Title: ACO2 – Aconitate hydratase, mitochondrial, Canis lupus

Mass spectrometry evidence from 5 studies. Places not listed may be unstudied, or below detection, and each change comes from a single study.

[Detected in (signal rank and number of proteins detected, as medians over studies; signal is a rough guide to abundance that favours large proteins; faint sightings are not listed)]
endothelial colony-forming cells | #250 of 7200 (1 study)
mammary tumor | #180 of 2000 (1 study)
SI-6 cells (Canis lupus familiaris with Influenza A virus) | #260 of 1300 (1 study)
MDCK cells (Canis lupus familiaris with Influenza A virus) | #360 of 1300 (1 study)

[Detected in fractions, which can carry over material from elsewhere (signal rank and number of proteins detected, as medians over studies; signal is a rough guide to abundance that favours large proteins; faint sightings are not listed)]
cecum, mucus | #88 of 2700 (1 study)
proximal colon, mucus | #130 of 3200 (1 study)
duodenum, mucus | #130 of 3300 (1 study)
distal colon, mucus | #140 of 3600 (1 study)
jejunum, mucus | #150 of 3500 (1 study)
ileum, mucus | #150 of 3100 (1 study)

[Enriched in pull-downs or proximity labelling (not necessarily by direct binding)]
anti-GFP pull-downs from MDCK-C7 cells expressing tagged human claudins or GFP | claudin 2 pull-down vs GFP alone | 2.6× (n=4)